Oryza sativa Os01g0543100 Peroxidase

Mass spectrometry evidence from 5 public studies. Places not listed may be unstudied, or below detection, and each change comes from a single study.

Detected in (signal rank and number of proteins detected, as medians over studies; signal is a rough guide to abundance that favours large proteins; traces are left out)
• shoot [rank 1200 of 4300 (1 study)]
• shoot (Oryza sativa with Rhizoctonia solani) [rank 1300 of 4300 (1 study)]
• leaf [rank 3500 of 7500 (3 studies, 3400 to 4100)]

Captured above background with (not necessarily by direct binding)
• pull-down from GPX1-overexpressing line vs wild type — pull-downs from native extracts of 2-week-old rice seedlings — 3.5× (n=3)

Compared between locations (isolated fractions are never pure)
• seed vs leaf — Oryza sativa — 4.3× lower (n=3)